**Saccharomyces cerevisiae HAT2 – Histone acetyltransferase type B subunit 2 [P39984]**

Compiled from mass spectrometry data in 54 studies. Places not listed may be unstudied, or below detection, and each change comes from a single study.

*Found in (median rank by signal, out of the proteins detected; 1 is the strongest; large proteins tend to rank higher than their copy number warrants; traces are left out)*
* colonies  rank 1400 of 2500 (1 study)
* cultured cells  rank 1800 of 3600 (51 studies, middle half 1600 to 2100)
* meiotic cells  rank 1600 of 2600 (1 study)

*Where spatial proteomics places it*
* nucleus  yeast cells

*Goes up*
* soluble fraction of Saccharomyces cerevisiae cultures; 46 °C for 30 min vs 25 °C: 3-fold (n=3)
* clarified lysate of Saccharomyces cerevisiae BY4742 cells from log-phase culture; desiccated and rehydrated soluble fraction vs total lysate: 1.6-fold (n=3)

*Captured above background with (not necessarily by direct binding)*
* FTP affinity purifications from Saccharomyces cerevisiae cells; wild-type uS5-FTP pull-down vs FTP alone: quantified only in uS5 wild type (n=4)

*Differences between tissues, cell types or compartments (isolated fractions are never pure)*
* Saccharomyces cerevisiae cells expressing Elo3 bait grown in SCD complete medium; Elo3-isolated ER membranes vs whole cell lysate: 4.3-fold lower (n=3)
* Saccharomyces cerevisiae cells expressing Rtn1 bait grown in SCD complete medium; Rtn1-isolated ER membranes vs whole cell lysate: 4.2-fold lower (n=3)